## PPE family protein (MMAR_1402) in Mycobacterium marinum

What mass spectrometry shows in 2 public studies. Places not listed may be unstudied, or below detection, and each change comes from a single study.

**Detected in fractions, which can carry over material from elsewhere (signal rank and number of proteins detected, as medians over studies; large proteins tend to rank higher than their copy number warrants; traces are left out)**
cultured cells, culture medium  #380 of 1800 (1 study)

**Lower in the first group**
pecA/pecB/pecC triple frameshift mutant vs wild type — surface-associated protein fraction (Genapol X-080 extract) of Mycobacterium marinum cultures — 7.5x (n=3)
pecA/pecB/pecC triple frameshift mutant vs pecA deletion mutant — surface-associated protein fraction (Genapol X-080 extract) of Mycobacterium marinum cultures — 7x (n=3)